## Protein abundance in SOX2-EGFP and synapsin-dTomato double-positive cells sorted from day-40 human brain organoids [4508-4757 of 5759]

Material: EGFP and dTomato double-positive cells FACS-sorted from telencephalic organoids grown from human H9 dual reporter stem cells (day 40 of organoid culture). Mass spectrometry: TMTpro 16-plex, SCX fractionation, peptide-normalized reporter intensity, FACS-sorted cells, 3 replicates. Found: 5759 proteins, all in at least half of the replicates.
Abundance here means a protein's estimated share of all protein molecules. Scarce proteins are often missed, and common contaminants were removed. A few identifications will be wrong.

BRD4-interacting chromatin-remodeling complex-associated protein (BICRA): 26 ppm; Protein FAM91A1 (FAM91A1): 26 ppm; Rho family-interacting cell polarization regulator 1 (RIPOR1): 26 ppm; Regulator of nonsense transcripts 3A (UPF3A): 26 ppm; ADP-ribosylation factor-binding protein GGA3 (GGA3): 26 ppm; Histone-lysine N-methyltransferase SETD2 (SETD2): 26 ppm; Translation initiation factor IF-2, mitochondrial (MTIF2): 26 ppm; Sterol regulatory element-binding protein cleavage-activating protein (SCAP): 26 ppm; MBT domain-containing protein 1 (MBTD1): 26 ppm; Ethanolamine kinase 1 (ETNK1): 26 ppm; Lon protease homolog 2, peroxisomal (LONP2): 26 ppm; Pyruvate dehydrogenase phosphatase regulatory subunit, mitochondrial (PDPR): 26 ppm; Protein FRA10AC1 (FRA10AC1): 26 ppm; Segment polarity protein dishevelled homolog DVL-2 (DVL2): 26 ppm; Serine/threonine-protein phosphatase 4 regulatory subunit 3B (PPP4R3B): 25 ppm; Zinc finger protein 691 (ZNF691): 25 ppm; Secretogranin-2 (SCG2): 25 ppm; Protein zyg-11 homolog B (ZYG11B): 25 ppm; Protein mono-ADP-ribosyltransferase PARP16 (PARP16): 25 ppm.
F-box only protein 7 (FBXO7): 25 ppm; Kinase suppressor of Ras 1 (KSR1): 25 ppm; Store-operated calcium entry-associated regulatory factor (SARAF): 25 ppm; Mitochondrial intermediate peptidase (MIPEP): 25 ppm; Phosphoprotein associated with glycosphingolipid-enriched microdomains 1 (PAG1): 25 ppm; Choline transporter-like protein 2 (SLC44A2): 25 ppm; Polypyrimidine tract-binding protein 3 (PTBP3): 25 ppm; Sodium/potassium-transporting ATPase subunit beta-2 (ATP1B2): 25 ppm; Mucosa-associated lymphoid tissue lymphoma translocation protein 1 (MALT1): 25 ppm; Synaptic vesicle glycoprotein 2A (SV2A): 25 ppm; Serine/threonine-protein kinase N2 (PKN2): 25 ppm; Transcription elongation factor A protein 2 (TCEA2): 25 ppm; Collagen alpha-1(VI) chain (COL6A1): 25 ppm; CREB-regulated transcription coactivator 3 (CRTC3): 25 ppm; Glutamate receptor-interacting protein 1 (GRIP1): 25 ppm; Sulfhydryl oxidase 2 (QSOX2): 25 ppm; Clavesin-2 (CLVS2): 25 ppm; Zinc finger CCCH domain-containing protein 10 (ZC3H10): 25 ppm; Cyclin-T1 (CCNT1): 25 ppm.
Leucine-rich repeat flightless-interacting protein 1 (LRRFIP1): 25 ppm; Excitatory amino acid transporter 2 (SLC1A2): 25 ppm; Zinc finger translocation-associated protein (ZFTA): 25 ppm; FAST kinase domain-containing protein 5, mitochondrial (FASTKD5): 25 ppm; U3 small nucleolar RNA-associated protein 25 homolog (UTP25): 25 ppm; Syntaxin-binding protein 6 (STXBP6): 25 ppm; Protection of telomeres protein 1 (POT1): 25 ppm; Ferry endosomal RAB5 effector complex subunit 3 (FERRY3): 25 ppm; Deoxyribonuclease-2-alpha (DNASE2): 25 ppm; Gem-associated protein 4 (GEMIN4): 25 ppm; Numb-like protein (NUMBL): 25 ppm; Protein ARK2N (ARK2N): 25 ppm; Anaphase-promoting complex subunit 4 (ANAPC4): 25 ppm; Cyclin-H (CCNH): 25 ppm; Endonuclease domain-containing 1 protein (ENDOD1): 25 ppm; Glycerophosphocholine phosphodiesterase GPCPD1 (GPCPD1): 25 ppm; Vacuolar protein sorting-associated protein 37A (VPS37A): 25 ppm; Rho GTPase-activating protein 12 (ARHGAP12): 25 ppm; Cyclin-dependent kinase 11B (CDK11B): 25 ppm.
Lysine-specific demethylase 2A (KDM2A): 25 ppm; DNA-directed RNA polymerase I subunit RPA49 (POLR1E): 25 ppm; Serine/threonine-protein kinase TBK1 (TBK1): 25 ppm; Chromatin assembly factor 1 subunit A (CHAF1A): 25 ppm; Cell adhesion molecule 2 (CADM2): 25 ppm; Methylmalonyl-CoA epimerase, mitochondrial (MCEE): 25 ppm; Required for meiotic nuclear division protein 1 homolog (RMND1): 25 ppm; 5'-3' exoribonuclease 1 (XRN1): 25 ppm; Protein LRATD2 (LRATD2): 25 ppm; Telomeric repeat-binding factor 1 (TERF1): 24 ppm; Alpha-N-acetylglucosaminidase (NAGLU): 24 ppm; DNA-directed RNA polymerase III subunit RPC4 (POLR3D): 24 ppm; Protein phosphatase EYA3 (EYA3): 24 ppm; Calpastatin (CAST): 24 ppm; Pre-mRNA cleavage complex 2 protein Pcf11 (PCF11): 24 ppm; E3 ubiquitin-protein ligase RNF185 (RNF185): 24 ppm; Ubiquitin-conjugating enzyme E2 J1 (UBE2J1): 24 ppm; Phosphatidylinositol 4,5-bisphosphate 3-kinase catalytic subunit alpha isoform (PIK3CA): 24 ppm; Glutamate-rich WD repeat-containing protein 1 (GRWD1): 24 ppm.
Transcriptional coactivator YAP1 (YAP1): 24 ppm; Solute carrier family 35 member F6 (SLC35F6): 24 ppm; Probable ATP-dependent RNA helicase DDX20 (DDX20): 24 ppm; SPATS2-like protein (SPATS2L): 24 ppm; E3 ubiquitin-protein ligase UBR1 (UBR1): 24 ppm; Seizure protein 6 homolog (SEZ6): 24 ppm; Pre-B-cell leukemia transcription factor-interacting protein 1 (PBXIP1): 24 ppm; Suppressor of fused homolog (SUFU): 24 ppm; Coiled-coil domain-containing protein 82 (CCDC82): 24 ppm; Mitochondrial ornithine transporter 1 (SLC25A15): 24 ppm; Fatty-acid amide hydrolase 1 (FAAH): 24 ppm; Transmembrane protein 70, mitochondrial (TMEM70): 24 ppm; Supervillin (SVIL): 24 ppm; Serine/threonine-protein kinase TAO1 (TAOK1): 24 ppm; Rab proteins geranylgeranyltransferase component A 2 (CHML): 24 ppm; [F-actin]-monooxygenase MICAL3 (MICAL3): 24 ppm; Janus kinase and microtubule-interacting protein 2 (JAKMIP2): 24 ppm; RNA-binding protein MEX3D (MEX3D): 24 ppm; E3 ubiquitin-protein ligase XIAP (XIAP): 24 ppm.
Mediator of RNA polymerase II transcription subunit 12 (MED12): 24 ppm; Phosphoglycerate kinase 2 (PGK2): 24 ppm; Golgin subfamily A member 5 (GOLGA5): 24 ppm; Protrudin (ZFYVE27): 24 ppm; Ubiquitin carboxyl-terminal hydrolase 4 (USP4): 24 ppm; Plexin-A1 (PLXNA1): 24 ppm; Integrator complex subunit 2 (INTS2): 24 ppm; Plasma membrane calcium-transporting ATPase 1 (ATP2B1): 24 ppm; A-kinase anchor protein 14 (AKAP14): 24 ppm; Ras-related GTP-binding protein B (RRAGB): 24 ppm; Melanoma-associated antigen D1 (MAGED1): 24 ppm; Single-stranded DNA-binding protein 4 (SSBP4): 24 ppm; Dystonin (DST): 24 ppm; ESF1 homolog (ESF1): 24 ppm; cGMP-dependent 3',5'-cyclic phosphodiesterase (PDE2A): 24 ppm; Ribosome-releasing factor 2, mitochondrial (GFM2): 23 ppm; Constitutive coactivator of peroxisome proliferator-activated receptor gamma (FAM120B): 23 ppm; BCLAF1 and THRAP3 family member 3 (BCLAF3): 23 ppm; Stromal interaction molecule 1 (STIM1): 23 ppm.
Diphthine methyl ester synthase (DPH5): 23 ppm; RISC-loading complex subunit TARBP2 (TARBP2): 23 ppm; Tubulin gamma-1 chain (TUBG1): 23 ppm; Ubiquitin-conjugating enzyme E2 E1 (UBE2E1): 23 ppm; Biogenesis of lysosome-related organelles complex 1 subunit 2 (BLOC1S2): 23 ppm; Cysteine desulfurase (NFS1): 23 ppm; Argininosuccinate lyase (ASL): 23 ppm; Mitochondrial protein C2orf69 (C2orf69): 23 ppm; Protein kinase C epsilon type (PRKCE): 23 ppm; Nucleolar and spindle-associated protein 1 (NUSAP1): 23 ppm; E3 SUMO-protein ligase NSE2 (NSMCE2): 23 ppm; tRNA (guanine(27)-N(2))-dimethyltransferase (TRMT1L): 23 ppm; Thyroid receptor-interacting protein 11 (TRIP11): 23 ppm; Zinc finger protein 423 (ZNF423): 23 ppm; E3 ubiquitin-protein ligase RNF167 (RNF167): 23 ppm; Mitochondrial outer membrane protein SLC25A46 (SLC25A46): 23 ppm; Conserved oligomeric Golgi complex subunit 3 (COG3): 23 ppm; WD repeat, SAM and U-box domain-containing protein 1 (WDSUB1): 23 ppm; Sacsin (SACS): 23 ppm.
RILP-like protein 1 (RILPL1): 23 ppm; NFATC2-interacting protein (NFATC2IP): 23 ppm; Serine/threonine-protein kinase LMTK3 (LMTK3): 23 ppm; ADP-dependent glucokinase (ADPGK): 23 ppm; Amyloid beta precursor protein binding family B member 1 (APBB1): 23 ppm; Retrotransposon-derived protein PEG10 (PEG10): 23 ppm; DnaJ homolog subfamily C member 2 (DNAJC2): 23 ppm; Cyclin-dependent kinase 4 inhibitor C (CDKN2C): 23 ppm; Ubiquinol-cytochrome c reductase complex assembly factor 1 (UQCC1): 23 ppm; Class E basic helix-loop-helix protein 22 (BHLHE22): 23 ppm; Importin-13 (IPO13): 23 ppm; Kelch-like protein 14 (KLHL14): 23 ppm; Disintegrin and metalloproteinase domain-containing protein 10 (ADAM10): 23 ppm; Dystrobrevin alpha (DTNA): 23 ppm; Importin-4 (IPO4): 23 ppm; Ubiquitin thioesterase otulin (OTULIN): 23 ppm; Serine/threonine-protein kinase 32C (STK32C): 23 ppm; Constitutive coactivator of PPAR-gamma-like protein 2 (FAM120C): 23 ppm; PHD finger protein 24 (PHF24): 23 ppm.
EF-hand domain-containing protein D1 (EFHD1): 23 ppm; Large ribosomal subunit protein bL9m (MRPL9): 23 ppm; Protein zer-1 homolog (ZER1): 23 ppm; Biogenesis of lysosome-related organelles complex 1 subunit 3 (BLOC1S3): 22 ppm; Phosphatidylserine decarboxylase proenzyme, mitochondrial (PISD): 22 ppm; FYVE, RhoGEF and PH domain-containing protein 4 (FGD4): 22 ppm; 5'-AMP-activated protein kinase subunit beta-2 (PRKAB2): 22 ppm; Corepressor interacting with RBPJ 1 (CIR1): 22 ppm; Conserved oligomeric Golgi complex subunit 8 (COG8): 22 ppm; Peroxisomal membrane protein 2 (PXMP2): 22 ppm; Chromobox protein homolog 6 (CBX6): 22 ppm; Importin-11 (IPO11): 22 ppm; Pleckstrin homology domain-containing family A member 5 (PLEKHA5): 22 ppm; Ankyrin repeat and LEM domain-containing protein 2 (ANKLE2): 22 ppm; BAG family molecular chaperone regulator 3 (BAG3): 22 ppm; m-AAA protease-interacting protein 1, mitochondrial (MAIP1): 22 ppm; Probable ATP-dependent RNA helicase DHX34 (DHX34): 22 ppm; Sequestosome-1 (SQSTM1): 22 ppm; Rho guanine nucleotide exchange factor 1 (ARHGEF1): 22 ppm.
E3 ubiquitin-protein ligase RNF25 (RNF25): 22 ppm; E3 SUMO-protein ligase PIAS2 (PIAS2): 22 ppm; Homeobox-containing protein 1 (HMBOX1): 22 ppm; Amyloid-beta A4 precursor protein-binding family A member 1 (APBA1): 22 ppm; Acyl-coenzyme A thioesterase MBLAC2 (MBLAC2): 22 ppm; Protein argonaute-3 (AGO3): 22 ppm; TATA element modulatory factor (TMF1): 22 ppm; Iduronate 2-sulfatase (IDS): 22 ppm; Glutathione S-transferase C-terminal domain-containing protein (GSTCD): 22 ppm; Heat shock 70 kDa protein 12A (HSPA12A): 22 ppm; Transcription initiation protein SPT3 homolog (SUPT3H): 22 ppm; Protein NCBP2AS2 (NCBP2AS2): 22 ppm; Peptidyl-tRNA hydrolase (PTRH1): 22 ppm; Choline kinase alpha (CHKA): 22 ppm; Transcription factor Gibbin (AHDC1): 22 ppm; TSC22 domain family protein 4 (TSC22D4): 22 ppm; Polycomb complex protein BMI-1 (BMI1): 22 ppm; Protein O-mannosyl-transferase TMTC3 (TMTC3): 22 ppm; A-type potassium channel modulatory protein DPP6 (DPP6): 22 ppm.
E3 SUMO-protein ligase PIAS1 (PIAS1): 22 ppm; Arf-GAP with SH3 domain, ANK repeat and PH domain-containing protein 2 (ASAP2): 22 ppm; Transcription cofactor vestigial-like protein 4 (VGLL4): 22 ppm; RNA-binding protein NOB1 (NOB1): 22 ppm; Translation initiation factor eIF2 assembly protein (CDC123): 22 ppm; Zinc finger and BTB domain-containing protein 20 (ZBTB20): 22 ppm; Dyslexia-associated protein KIAA0319-like protein (KIAA0319L): 22 ppm; UbiA prenyltransferase domain-containing protein 1 (UBIAD1): 21 ppm; [Pyruvate dehydrogenase (acetyl-transferring)] kinase isozyme 2, mitochondrial (PDK2): 21 ppm; Glutamate receptor 3 (GRIA3): 21 ppm; Transcription factor Sp2 (SP2): 21 ppm; Rab GTPase-binding effector protein 2 (RABEP2): 21 ppm; Myotubularin-related protein 12 (MTMR12): 21 ppm; Nischarin (NISCH): 21 ppm; Decapping and exoribonuclease protein (DXO): 21 ppm; Brain mitochondrial carrier protein 1 (SLC25A14): 21 ppm; Endoplasmic reticulum-Golgi intermediate compartment protein 2 (ERGIC2): 21 ppm; Leucyl-cystinyl aminopeptidase (LNPEP): 21 ppm; DDB1- and CUL4-associated factor 8 (DCAF8): 21 ppm.
E3 ubiquitin-protein ligase makorin-2 (MKRN2): 21 ppm; Leukocyte receptor cluster member 8 (LENG8): 21 ppm; DnaJ homolog subfamily C member 12 (DNAJC12): 21 ppm; PHD and RING finger domain-containing protein 1 (PHRF1): 21 ppm; Protein ARV1 (ARV1): 21 ppm; Bromodomain adjacent to zinc finger domain protein 2B (BAZ2B): 21 ppm; Activating signal cointegrator 1 complex subunit 3 (ASCC3): 21 ppm; TBC1 domain family member 10B (TBC1D10B): 21 ppm; Serine-protein kinase ATM (ATM): 21 ppm; Probable arginine--tRNA ligase, mitochondrial (RARS2): 21 ppm; Melanoma inhibitory activity protein 2 (MIA2): 21 ppm; Methylglutaconyl-CoA hydratase, mitochondrial (AUH): 21 ppm; Zinc fingers and homeoboxes protein 1 (ZHX1): 21 ppm; Protein Smaug homolog 2 (SAMD4B): 21 ppm; Clusterin-associated protein 1 (CLUAP1): 21 ppm; Zinc finger protein 131 (ZNF131): 21 ppm; Arf-GAP with SH3 domain, ANK repeat and PH domain-containing protein 3 (ASAP3): 21 ppm; E3 ubiquitin-protein ligase synoviolin (SYVN1): 21 ppm; Iron-sulfur cluster transfer protein NUBPL (NUBPL): 21 ppm.
Insulinoma-associated protein 1 (INSM1): 21 ppm; Phosphatidylinositol 4-phosphate 3-kinase C2 domain-containing subunit beta (PIK3C2B): 21 ppm; Serine/threonine-protein kinase B-raf (BRAF): 21 ppm; Carbonic anhydrase 14 (CA14): 21 ppm; Kelch-like protein 11 (KLHL11): 21 ppm; Alsin (ALS2): 21 ppm; Serine/threonine-protein kinase 4 (STK4): 21 ppm; Zinc finger protein 260 (ZNF260): 21 ppm; Contactin-1 (CNTN1): 21 ppm; Homologous-pairing protein 2 homolog (PSMC3IP): 21 ppm; Zinc finger protein 446 (ZNF446): 21 ppm; Mitochondrial nucleoid-associated protein 1 (MTNAP1): 21 ppm; Vinexin (SORBS3): 21 ppm; General transcription factor IIH subunit 4 (GTF2H4): 21 ppm; Zinc finger protein 771 (ZNF771): 21 ppm; Tectonin beta-propeller repeat-containing protein 2 (TECPR2): 21 ppm; R3H domain-containing protein 1 (R3HDM1): 21 ppm; Anaphase-promoting complex subunit 5 (ANAPC5): 21 ppm; Agrin (AGRN): 21 ppm.
Lysine-specific demethylase 5A (KDM5A): 21 ppm; Tetratricopeptide repeat protein 4 (TTC4): 21 ppm; POU domain, class 2, transcription factor 1 (POU2F1): 21 ppm.